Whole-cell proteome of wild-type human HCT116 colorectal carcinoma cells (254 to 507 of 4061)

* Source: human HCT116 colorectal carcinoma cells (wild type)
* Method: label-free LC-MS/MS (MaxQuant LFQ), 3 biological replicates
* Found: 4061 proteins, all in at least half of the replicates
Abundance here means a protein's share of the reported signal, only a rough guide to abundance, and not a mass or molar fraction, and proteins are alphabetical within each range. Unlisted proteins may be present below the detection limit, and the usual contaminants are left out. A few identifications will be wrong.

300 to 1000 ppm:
* AARS1
* ABCE1
* ABHD11
* ABRACL
* ACAT1
* ACAT2
* ACLY
* ACTBL2
* ACTN1
* AHNAK
* AHSA1
* AIMP2
* AK2
* ALDH1B1
* ALDH7A1
* ALDOC
* ANP32A
* APEX1
* ARF1
* ARHGDIA
* ARPC3
* ATAD3A
* ATIC
* ATP1B3
* ATP2A2
* ATP5MF
* ATP5PO
* ATP6V1A
* BOP1
* BSG
* CAP1
* CAPG
* CAPNS1
* CAV1
* CCAR2
* CDC42
* CHD4
* CKAP4
* CLIC1
* CLNS1A
* COPA
* COX7A2
* CSNK2B
* CTNNB1
* CUTA
* CYB5R3
* CYC1
* CYCS
* CYP51A1
* DDX1
* DDX47
* DDX5
* DDX6
* DHX15
* DHX9
* DLAT
* DLD
* DNAJA2
* DNAJC8
* DNPEP
* DPY30
* DST
* ECI1
* EFTUD2
* EIF1
* EIF2S3/EIF2S3B
* EIF3A
* EIF3E
* EIF3L
* EIF4A1
* EPCAM
* ERP29
* ESD
* EXOC3
* FAF2
* FAM3C
* FBL
* FEN1
* FKBP2
* FLNA
* FLNB
* G3BP1
* GART
* GATD3
* GCSH
* GLO1
* GNA11
* GOT1
* GOT2
* GPD2
* H1-0
* H3C15
* HADH
* HEATR1
* HIGD2A
* HINT1
* HMGB1/HMGB1P1
* HNRNPA0
* HNRNPAB
* HNRNPR
* HNRNPUL1
* HSD17B10
* HSD17B4
* ILF3
* IMPDH2
* IPO5
* IQGAP1
* ISYNA1
* ITGB1
* ITGB4
* KPNA2
* KPNA3
* LMAN2
* LYAR
* MACROH2A1
* MCM4
* MED12
* MOGS
* MRPS2
* MT-CO1
* MTDH
* MTREX
* MYL6
* MYO1C
* NAP1L1
* NIPSNAP1
* NME1
* NOMO2/NOMO3/NOMO1
* NPEPPS
* NSDHL
* NT5DC1
* NUMA1
* NUP62
* NUTF2
* OAT
* OLA1
* OTUB1
* PA2G4
* PCBP2
* PDCD6IP
* PDIA4
* PEBP1
* PES1
* PFDN5
* PGD
* PGRMC1
* PNPLA6
* PPA1
* PPM1G
* PRKAR1A
* PRKCSH
* PRMT5
* PRPF19
* PSMA2
* PSMA7
* PSMB2
* PSMC6
* PSMD14
* PSMD3
* PTGES3
* PTMA
* PUF60
* PUM3
* PYGL
* RACK1
* RANBP1
* RAP1B/RAP1BL
* RBBP7
* RCN1
* RHOA
* RPL10
* RPL10A
* RPL11
* RPL14
* RPL17
* RPL27A
* RPL6
* RPL7
* RPN1
* RPS10
* RPS19
* RPS24
* RPS3
* RPS3A
* RPS4X/RPS4Y2
* RPS6
* RSL1D1
* RTN4
* S100A10
* SAP18
* SCD
* SDHA
* SEC61G
* SEPTIN2
* SERBP1
* SERPINH1
* SF3A1
* SF3B1
* SF3B2
* SKP1
* SLC25A4
* SLC3A2
* SND1
* SNRNP200
* SNRPB2
* SNRPD2
* SNTB2
* SOD1
* SOD2
* SPTAN1
* SRP14
* SRRM1
* SRSF3
* SSB
* SSBP1
* SSR1
* SSRP1
* STIP1
* SURF4
* TAF15
* TAGLN2
* TARDBP
* TBRG4
* TFRC
* TMED10
* TMED2
* TOMM22
* TOMM6
* TOP1
* TPD52L2
* TPR
* TPT1
* TRAP1
* TSFM
* TUBB3
* TUBB6
* TUBB8
* TXN
* TXNDC5
* TXNRD1
* U2AF1/U2AF1L4
* UGDH
* UNC45A
* UQCRC1
* UQCRC2
* UQCRFS1/UQCRFS1P1
* USP5
* USP7
* VARS1
* VDAC2
* VTA1
* WARS1
* XRN2
* ZMPSTE24